Title: PI 20:4_22:6

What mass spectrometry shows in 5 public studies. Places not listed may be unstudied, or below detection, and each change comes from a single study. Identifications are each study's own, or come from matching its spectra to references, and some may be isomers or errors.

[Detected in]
* basal ganglia (Mus musculus) | 2 studies
* cerebellum (Mus musculus) | 2 studies
* cerebral cortex (Mus musculus) | 2 studies
* hippocampus (Mus musculus) | 2 studies
* hypothalamus (Mus musculus) | 2 studies
* medulla (Mus musculus) | 2 studies
* midbrain (Mus musculus) | 2 studies
* olfactory bulb (Mus musculus) | 2 studies
* pons (Mus musculus) | 2 studies
* thalamus (Mus musculus) | 2 studies
* skeletal muscle (Danio rerio) | 1 study
* eye (Mus musculus) | 1 study
* retina (Mus musculus) | 1 study

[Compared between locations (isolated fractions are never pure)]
* cerebellum vs cerebral cortex, both 16 weeks old — Mus musculus — 1.5x higher (n=16)